== Caspase-3 (CASP3), Gallus gallus [O93417] ==

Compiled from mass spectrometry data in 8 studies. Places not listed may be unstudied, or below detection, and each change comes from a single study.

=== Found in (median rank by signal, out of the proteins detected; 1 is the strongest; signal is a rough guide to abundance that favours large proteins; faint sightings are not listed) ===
* brain; no. 380 of 6300 (1 study)
* chondrogenic micromass culture; no. 760 of 5900 (1 study)
* bursa of Fabricius (Gallus gallus with Reticuloendotheliosis virus); no. 1300 of 5600 (1 study)
* midbrain; no. 1800 of 5800 (1 study)
* liver; no. 1900 of 5300 (1 study)
* DT40 cells; no. 1900 of 5100 (2 studies, 1400 to 2300)

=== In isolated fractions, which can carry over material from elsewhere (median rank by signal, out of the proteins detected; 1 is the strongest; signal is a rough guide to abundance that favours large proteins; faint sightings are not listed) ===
* DT40 cells, chromatin; no. 1200 of 4200 (1 study)

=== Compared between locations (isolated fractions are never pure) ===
* Gallus gallus embryo cells; migrasomes (collagen) vs cell body: 1.5× lower (n=3)
* Gallus gallus embryo cells; migrasomes (trypsin) vs cell body: 1.7× lower (n=2)